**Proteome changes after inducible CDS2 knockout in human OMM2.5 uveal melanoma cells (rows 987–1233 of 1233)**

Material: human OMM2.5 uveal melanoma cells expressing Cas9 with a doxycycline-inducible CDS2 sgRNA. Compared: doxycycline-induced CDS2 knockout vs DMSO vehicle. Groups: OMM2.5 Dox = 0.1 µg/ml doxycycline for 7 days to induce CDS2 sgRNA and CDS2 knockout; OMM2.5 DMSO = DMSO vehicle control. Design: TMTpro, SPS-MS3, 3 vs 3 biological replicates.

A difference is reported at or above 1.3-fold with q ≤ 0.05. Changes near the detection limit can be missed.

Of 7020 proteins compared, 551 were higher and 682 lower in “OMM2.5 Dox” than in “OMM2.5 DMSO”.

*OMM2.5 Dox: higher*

| gene | protein name | fold | q |
| --- | --- | --- | --- |
| PRR5 | Proline-rich protein 5 | 1.3x | 0.02 |
| ANXA4 | Annexin A4 | 1.3x | 0.02 |
| SNX15 | Sorting nexin-15 | 1.3x | 0.04 |
| CFAP410 | Cilia- and flagella-associated protein 410 | 1.3x | 0.03 |
| NADSYN1 | Glutamine-dependent NAD(+) synthetase | 1.3x | 0.03 |
| SPG21 | Maspardin | 1.3x | 0.03 |
| VDAC2 | Non-selective voltage-gated ion channel VDAC2 | 1.3x | 0.01 |
| HSPA9 | Stress-70 protein, mitochondrial | 1.3x | 0.03 |
| RCCD1 | RCC1 domain-containing protein 1 | 1.3x | 0.02 |
| APOBEC3F | DNA dC->dU-editing enzyme APOBEC-3F | 1.3x | 0.02 |
| PDXDC1 | Pyridoxal-dependent decarboxylase domain-containing protein 1 | 1.3x | 0.04 |
| MVP | Major vault protein | 1.3x | 0.01 |
| TIMM10 | Mitochondrial import inner membrane translocase subunit Tim10 | 1.3x | 0.04 |
| MSTO1 | Protein misato homolog 1 | 1.3x | 0.04 |
| PLBD2 | Putative phospholipase B-like 2 | 1.3x | 0.03 |
| C18orf32 | UPF0729 protein C18orf32 | 1.3x | 0.05 |
| ERLIN2 | Erlin-2 | 1.3x | 0.02 |
| PDP1 | [Pyruvate dehydrogenase [acetyl-transferring]]-phosphatase 1, mitochondrial | 1.3x | 0.03 |
| PDHA1 | Pyruvate dehydrogenase E1 component subunit alpha, somatic form, mitochondrial | 1.3x | 0.02 |
| NAA20 | N-alpha-acetyltransferase 20 | 1.3x | 0.04 |
| HEMK2 | Methyltransferase HEMK2 | 1.3x | 0.02 |
| SLC25A20 | Mitochondrial carnitine/acylcarnitine carrier protein | 1.3x | 0.04 |
| RAB2B | Ras-related protein Rab-2B | 1.3x | 0.01 |
| MTX2 | Metaxin-2 | 1.3x | 0.02 |
| MOGS | Mannosyl-oligosaccharide glucosidase | 1.3x | 0.03 |
| DLD | Dihydrolipoyl dehydrogenase, mitochondrial | 1.3x | 0.03 |
| SSH1 | Protein phosphatase Slingshot homolog 1 | 1.3x | 0.01 |
| SCO2 | Protein SCO2 homolog, mitochondrial | 1.3x | 0.009 |
| FRMD8 | FERM domain-containing protein 8 | 1.3x | 0.02 |
| PIK3AP1 | Phosphoinositide 3-kinase adapter protein 1 | 1.3x | 0.04 |
| NFIL3 | Nuclear factor interleukin-3-regulated protein | 1.3x | 0.04 |
| L2HGDH | L-2-hydroxyglutarate dehydrogenase, mitochondrial | 1.3x | 0.01 |
| SLC25A22 | Mitochondrial glutamate carrier 1 | 1.3x | 0.009 |
| TMEM134 | Transmembrane protein 134 | 1.3x | 0.01 |
| VIM | Vimentin | 1.3x | 0.03 |
| ZNRD2 | Protein ZNRD2 | 1.3x | 0.03 |
| PTRH1 | Peptidyl-tRNA hydrolase | 1.3x | 0.01 |
| CYP20A1 | Cytochrome P450 20A1 | 1.3x | 0.03 |
| HK1 | Hexokinase-1 | 1.3x | 0.03 |
| STX10 | Syntaxin-10 | 1.3x | 0.02 |
| PGD | 6-phosphogluconate dehydrogenase, decarboxylating | 1.3x | 0.02 |
| GTF2H3 | General transcription factor IIH subunit 3 | 1.3x | 0.03 |
| PLOD3 | Multifunctional procollagen lysine hydroxylase and glycosyltransferase LH3 | 1.3x | 0.01 |
| LCLAT1 | Lysocardiolipin acyltransferase 1 | 1.3x | 0.01 |
| COPB2 | Coatomer subunit beta' | 1.3x | 0.009 |
| TSPAN6 | Tetraspanin-6 | 1.3x | 0.02 |
| TMCC2 | Transmembrane and coiled-coil domains protein 2 | 1.3x | 0.04 |
| MECP2 | Methyl-CpG-binding protein 2 | 1.3x | 0.02 |
| TRIP11 | Thyroid receptor-interacting protein 11 | 1.3x | 0.03 |
| EIF1B | Eukaryotic translation initiation factor 1b | 1.3x | 0.04 |
| SEPHS2 | Selenide, water dikinase 2 | 1.3x | 0.05 |
| TBL2 | Transducin beta-like protein 2 | 1.3x | 0.01 |
| GTPBP6 | Putative GTP-binding protein 6 | 1.3x | 0.03 |
| NUDT18 | 8-oxo-dGDP phosphatase NUDT18 | 1.3x | 0.03 |
| NDUFB10 | NADH dehydrogenase [ubiquinone] 1 beta subcomplex subunit 10 | 1.3x | 0.05 |
| AP3B2 | AP-3 complex subunit beta-2 | 1.3x | 0.02 |
| ETFA | Electron transfer flavoprotein subunit alpha, mitochondrial | 1.3x | 0.02 |
| PCBP4 | Poly(rC)-binding protein 4 | 1.3x | 0.03 |

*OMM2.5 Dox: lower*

| symbol | name | fold | q |
| --- | --- | --- | --- |
| PKP4 | Plakophilin-4 | 1.4x | 0.01 |
| CDK14 | Cyclin-dependent kinase 14 | 1.4x | 0.02 |
| SLC39A10 | Zinc transporter ZIP10 | 1.4x | 0.02 |
| RASSF7 | Ras association domain-containing protein 7 | 1.4x | 0.01 |
| BNC2 | Zinc finger protein basonuclin-2 | 1.4x | 0.02 |
| CHD7 | Chromodomain-helicase-DNA-binding protein 7 | 1.4x | 0.04 |
| MYSM1 | Deubiquitinase MYSM1 | 1.4x | 0.01 |
| POMGNT1 | Protein O-linked-mannose beta-1,2-N-acetylglucosaminyltransferase 1 | 1.4x | 0.02 |
| SPATS2 | Spermatogenesis-associated serine-rich protein 2 | 1.4x | 0.003 |
| EPB41L2 | Band 4.1-like protein 2 | 1.4x | 0.03 |
| PALS1 | Protein PALS1 | 1.4x | 0.01 |
| ATXN10 | Ataxin-10 | 1.4x | 0.004 |
| SLC45A2 | Membrane-associated transporter protein | 1.4x | 0.02 |
| IRF4 | Interferon regulatory factor 4 | 1.4x | 0.009 |
| ATF7IP | Activating transcription factor 7-interacting protein 1 | 1.4x | 0.03 |
| DCP2 | m7GpppN-mRNA hydrolase | 1.4x | 0.02 |
| FEN1 | Flap endonuclease 1 | 1.4x | 0.04 |
| DNASE1L1 | Deoxyribonuclease-1-like 1 | 1.4x | 0.04 |
| RNF213 | E3 ubiquitin-protein ligase RNF213 | 1.4x | 0.03 |
| RAI1 | Retinoic acid-induced protein 1 | 1.4x | 0.03 |
| MTCL2 | Microtubule cross-linking factor 2 | 1.4x | 0.01 |
| SDF2 | Stromal cell-derived factor 2 | 1.4x | 0.02 |
| ODF2 | Outer dense fiber protein 2 | 1.4x | 0.04 |
| PRKAR1A | cAMP-dependent protein kinase type I-alpha regulatory subunit | 1.4x | 0.02 |
| MKRN2 | E3 ubiquitin-protein ligase makorin-2 | 1.4x | 0.02 |
| WRAP53 | Telomerase Cajal body protein 1 | 1.4x | 0.03 |
| CCDC88A | Girdin | 1.4x | 0.02 |
| CNNM3 | Metal transporter CNNM3 | 1.4x | 0.01 |
| KDM2A | Lysine-specific demethylase 2A | 1.4x | 0.04 |
| PLS1 | Plastin-1 | 1.4x | 0.04 |
| DAPK3 | Death-associated protein kinase 3 | 1.4x | 0.04 |
| TRMT12 | tRNA wybutosine-synthesizing protein 2 homolog | 1.4x | 0.005 |
| SBNO1 | Protein strawberry notch homolog 1 | 1.4x | 0.01 |
| PRELID1 | PRELI domain-containing protein 1, mitochondrial | 1.4x | 0.04 |
| LONP2 | Lon protease homolog 2, peroxisomal | 1.4x | 0.01 |
| ESYT2 | Extended synaptotagmin-2 | 1.4x | 0.005 |
| SLC41A3 | Solute carrier family 41 member 3 | 1.4x | 0.04 |
| SAAL1 | Protein SAAL1 | 1.4x | 0.02 |
| RASSF2 | Ras association domain-containing protein 2 | 1.4x | 0.007 |
| CNOT6L | CCR4-NOT transcription complex subunit 6-like | 1.4x | 0.02 |
| RNF10 | E3 ubiquitin-protein ligase RNF10 | 1.4x | 0.03 |
| ZMYND11 | Zinc finger MYND domain-containing protein 11 | 1.4x | 0.04 |
| NELFCD | Negative elongation factor C/D | 1.4x | 0.02 |
| ZMYM3 | Zinc finger MYM-type protein 3 | 1.4x | 0.01 |
| KLHL7 | Kelch-like protein 7 | 1.4x | 0.03 |
| CEP85 | Centrosomal protein of 85 kDa | 1.4x | 0.04 |
| UBN1 | Ubinuclein-1 | 1.4x | 0.03 |
| HAUS1 | HAUS augmin-like complex subunit 1 | 1.4x | 0.009 |
| ZNF608 | Zinc finger protein 608 | 1.4x | 0.05 |
| MAPRE2 | Microtubule-associated protein RP/EB family member 2 | 1.4x | 0.01 |
| RANBP9 | Ran-binding protein 9 | 1.4x | 0.03 |
| TMEM161A | Transmembrane protein 161A | 1.4x | 0.02 |
| PLEKHG2 | Pleckstrin homology domain-containing family G member 2 | 1.4x | 0.03 |
| TARBP2 | RISC-loading complex subunit TARBP2 | 1.4x | 0.02 |
| CLPB | Mitochondrial disaggregase | 1.4x | 0.02 |
| MELTF | Melanotransferrin | 1.4x | 0.04 |
| SORBS1 | Sorbin and SH3 domain-containing protein 1 | 1.4x | 0.02 |
| SGSM3 | Small G protein signaling modulator 3 | 1.4x | 0.02 |
| KRIT1 | Krev interaction trapped protein 1 | 1.4x | 0.05 |
| RAD51D | DNA repair protein RAD51 homolog 4 | 1.4x | 0.03 |
| CFDP1 | Craniofacial development protein 1 | 1.4x | 0.02 |
| CUX1 | Homeobox protein cut-like 1 | 1.4x | 0.03 |
| ENAH | Protein enabled homolog | 1.4x | 0.02 |
| PRCC | Proline-rich protein PRCC | 1.4x | 0.008 |
| DICER1 | Endoribonuclease Dicer | 1.4x | 0.02 |
| PTK7 | Inactive tyrosine-protein kinase 7 | 1.4x | 0.04 |
| TYK2 | Non-receptor tyrosine-protein kinase TYK2 | 1.4x | 0.02 |
| PIH1D1 | PIH1 domain-containing protein 1 | 1.4x | 0.02 |
| LSAMP | Limbic system-associated membrane protein | 1.4x | 0.02 |
| DMD | Dystrophin | 1.4x | 0.01 |
| C5orf22 | UPF0489 protein C5orf22 | 1.4x | 0.02 |
| GAB2 | GRB2-associated-binding protein 2 | 1.4x | 0.01 |
| MADD | MAP kinase-activating death domain protein | 1.4x | 0.01 |
| TELO2 | Telomere length regulation protein TEL2 homolog | 1.4x | 0.01 |
| RFC3 | Replication factor C subunit 3 | 1.4x | 0.04 |
| RFC2 | Replication factor C subunit 2 | 1.4x | 0.02 |
| STK4 | Serine/threonine-protein kinase 4 | 1.4x | 0.02 |
| HOOK1 | Protein Hook homolog 1 | 1.4x | 0.04 |
| RNF220 | E3 ubiquitin-protein ligase RNF220 | 1.4x | 0.03 |
| ARHGAP32 | Rho GTPase-activating protein 32 | 1.4x | 0.008 |
| EHMT1 | Histone-lysine N-methyltransferase EHMT1 | 1.4x | 0.01 |
| XRCC2 | DNA repair protein XRCC2 | 1.4x | 0.05 |
| PHKB | Phosphorylase b kinase regulatory subunit beta | 1.4x | 0.01 |
| TOR3A | Torsin-3A | 1.4x | 0.02 |
| SENP6 | Sentrin-specific protease 6 | 1.4x | 0.04 |
| NIBAN2 | Protein Niban 2 | 1.4x | 0.008 |
| UACA | Uveal autoantigen with coiled-coil domains and ankyrin repeats | 1.4x | 0.03 |
| AIF1L | Allograft inflammatory factor 1-like | 1.4x | 0.02 |
| ZBTB10 | Zinc finger and BTB domain-containing protein 10 | 1.4x | 0.03 |
| EHMT2 | Histone-lysine N-methyltransferase EHMT2 | 1.4x | 0.01 |
| FAM193B | Protein FAM193B | 1.4x | 0.03 |
| SLC16A1 | Monocarboxylate transporter 1 | 1.4x | 0.01 |
| BASP1 | Brain acid soluble protein 1 | 1.4x | 0.04 |
| CHD8 | Chromodomain-helicase-DNA-binding protein 8 | 1.4x | 0.01 |
| FMNL3 | Formin-like protein 3 | 1.3x | 0.04 |
| SRPK1 | SRSF protein kinase 1 | 1.3x | 0.006 |
| ALKBH2 | DNA oxidative demethylase ALKBH2 | 1.3x | 0.006 |
| SIPA1L1 | Signal-induced proliferation-associated 1-like protein 1 | 1.3x | 0.007 |
| DOCK10 | Dedicator of cytokinesis protein 10 | 1.3x | 0.02 |
| ZBTB14 | Zinc finger and BTB domain-containing protein 14 | 1.3x | 0.02 |
| CCDC88C | Protein Daple | 1.3x | 0.02 |
| C9orf78 | Splicing factor C9orf78 | 1.3x | 0.007 |
| MAGEA3 | Melanoma-associated antigen 3 | 1.3x | 0.009 |
| RBBP7 | Histone-binding protein RBBP7 | 1.3x | 0.02 |
| SNRK | SNF-related serine/threonine-protein kinase | 1.3x | 0.02 |
| SECISBP2L | Selenocysteine insertion sequence-binding protein 2-like | 1.3x | 0.02 |
| UBE2O | (E3-independent) E2 ubiquitin-conjugating enzyme | 1.3x | 0.01 |
| GPS2 | G protein pathway suppressor 2 | 1.3x | 0.03 |
| ERBIN | Erbin | 1.3x | 0.007 |
| RNF40 | E3 ubiquitin-protein ligase BRE1B | 1.3x | 0.04 |
| YES1 | Tyrosine-protein kinase Yes | 1.3x | 0.03 |
| AMZ2 | Archaemetzincin-2 | 1.3x | 0.02 |
| DENND5B | DENN domain-containing protein 5B | 1.3x | 0.03 |
| CREBBP | CREB-binding protein | 1.3x | 0.01 |
| PLPP2 | Phospholipid phosphatase 2 | 1.3x | 0.04 |
| HPF1 | Histone PARylation factor 1 | 1.3x | 0.05 |
| SPTLC3 | Serine palmitoyltransferase 3 | 1.3x | 0.03 |
| STAG2 | Cohesin subunit SA-2 | 1.3x | 0.02 |
| SCAPER | S phase cyclin A-associated protein in the endoplasmic reticulum | 1.3x | 0.02 |
| LPIN2 | Phosphatidate phosphatase LPIN2 | 1.3x | 0.01 |
| KDM3B | Lysine-specific demethylase 3B | 1.3x | 0.03 |
| AMFR | E3 ubiquitin-protein ligase AMFR | 1.3x | 0.03 |
| GTF2I | General transcription factor II-I | 1.3x | 0.01 |
| DVL3 | Segment polarity protein dishevelled homolog DVL-3 | 1.3x | 0.04 |
| WWP1 | NEDD4-like E3 ubiquitin-protein ligase WWP1 | 1.3x | 0.01 |
| ZNF644 | Zinc finger protein 644 | 1.3x | 0.01 |
| DOCK4 | Dedicator of cytokinesis protein 4 | 1.3x | 0.02 |
| AFAP1 | Actin filament-associated protein 1 | 1.3x | 0.02 |
| EYA3 | Protein phosphatase EYA3 | 1.3x | 0.03 |
| DPYSL4 | Dihydropyrimidinase-related protein 4 | 1.3x | 0.02 |
| TTI1 | TELO2-interacting protein 1 homolog | 1.3x | 0.02 |
| ITPK1 | Inositol-tetrakisphosphate 1-kinase | 1.3x | 0.02 |
| RNF8 | E3 ubiquitin-protein ligase RNF8 | 1.3x | 0.04 |
| SETD2 | Histone-lysine N-methyltransferase SETD2 | 1.3x | 0.03 |
| MAP2K7 | Dual specificity mitogen-activated protein kinase kinase 7 | 1.3x | 0.02 |
| RNASEH2A | Ribonuclease H2 subunit A | 1.3x | 0.03 |
| PLEKHG3 | Pleckstrin homology domain-containing family G member 3 | 1.3x | 0.03 |
| ANKRD12 | Ankyrin repeat domain-containing protein 12 | 1.3x | 0.02 |
| DNAJB14 | DnaJ homolog subfamily B member 14 | 1.3x | 0.04 |
| CSDE1 | Cold shock domain-containing protein E1 | 1.3x | 0.04 |
| RAD54L2 | Helicase ARIP4 | 1.3x | 0.03 |
| ZZZ3 | ZZ-type zinc finger-containing protein 3 | 1.3x | 0.05 |
| ZNF516 | Zinc finger protein 516 | 1.3x | 0.009 |
| PKN1 | Serine/threonine-protein kinase N1 | 1.3x | 0.02 |
| DAB2IP | Disabled homolog 2-interacting protein | 1.3x | 0.01 |
| DSN1 | Kinetochore-associated protein DSN1 homolog | 1.3x | 0.02 |
| RANGAP1 | Ran GTPase-activating protein 1 | 1.3x | 0.02 |
| CNN2 | Calponin-2 | 1.3x | 0.02 |
| CFAP97 | Cilia- and flagella-associated protein 97 | 1.3x | 0.008 |
| MFN1 | Mitofusin-1 | 1.3x | 0.05 |
| TSFM | Elongation factor Ts, mitochondrial | 1.3x | 0.03 |
| SRPK2 | SRSF protein kinase 2 | 1.3x | 0.02 |
| EPHB4 | Ephrin type-B receptor 4 | 1.3x | 0.01 |
| PHF21A | PHD finger protein 21A | 1.3x | 0.009 |
| MAPKAPK5 | MAP kinase-activated protein kinase 5 | 1.3x | 0.04 |
| SUGP2 | SURP and G-patch domain-containing protein 2 | 1.3x | 0.02 |
| SLF2 | SMC5-SMC6 complex localization factor protein 2 | 1.3x | 0.02 |
| RNASEH2B | Ribonuclease H2 subunit B | 1.3x | 0.04 |
| TBC1D20 | TBC1 domain family member 20 | 1.3x | 0.009 |
| RERE | Arginine-glutamic acid dipeptide repeats protein | 1.3x | 0.03 |
| SLC35A1 | CMP-sialic acid transporter | 1.3x | 0.01 |
| HAUS6 | HAUS augmin-like complex subunit 6 | 1.3x | 0.01 |
| ORC2 | Origin recognition complex subunit 2 | 1.3x | 0.04 |
| GRAMD1A | Protein Aster-A | 1.3x | 0.03 |
| FMNL2 | Formin-like protein 2 | 1.3x | 0.02 |
| TAF11 | Transcription initiation factor TFIID subunit 11 | 1.3x | 0.04 |
| TSR3 | 18S rRNA aminocarboxypropyltransferase | 1.3x | 0.03 |
| DENND2B | DENN domain-containing protein 2B | 1.3x | 0.05 |
| AXIN1 | Axin-1 | 1.3x | 0.01 |
| SDF4 | 45 kDa calcium-binding protein | 1.3x | 0.02 |
| JADE2 | E3 ubiquitin-protein ligase Jade-2 | 1.3x | 0.03 |
| ARHGEF12 | Rho guanine nucleotide exchange factor 12 | 1.3x | 0.02 |
| MAPK8 | Mitogen-activated protein kinase 8 | 1.3x | 0.02 |
| BTBD3 | BTB/POZ domain-containing protein 3 | 1.3x | 0.04 |
| RNF20 | E3 ubiquitin-protein ligase BRE1A | 1.3x | 0.04 |
| CAB39L | Calcium-binding protein 39-like | 1.3x | 0.02 |
| RAPGEF6 | Rap guanine nucleotide exchange factor 6 | 1.3x | 0.02 |
| PTPN14 | Tyrosine-protein phosphatase non-receptor type 14 | 1.3x | 0.04 |
| TBC1D22B | TBC1 domain family member 22B | 1.3x | 0.04 |
| VANGL1 | Vang-like protein 1 | 1.3x | 0.01 |
| ZBTB33 | Transcriptional regulator Kaiso | 1.3x | 0.03 |
| HDAC3 | Histone deacetylase 3 | 1.3x | 0.04 |
| ARHGAP26 | Rho GTPase-activating protein 26 | 1.3x | 0.01 |
| POLR3G | DNA-directed RNA polymerase III subunit RPC7 | 1.3x | 0.04 |
| GNPAT | Dihydroxyacetone phosphate acyltransferase | 1.3x | 0.02 |
| SMYD3 | Histone-lysine N-methyltransferase SMYD3 | 1.3x | 0.03 |
| CNTRL | Centriolin | 1.3x | 0.04 |
| USP16 | Ubiquitin carboxyl-terminal hydrolase 16 | 1.3x | 0.04 |
| TUT4 | Terminal uridylyltransferase 4 | 1.3x | 0.03 |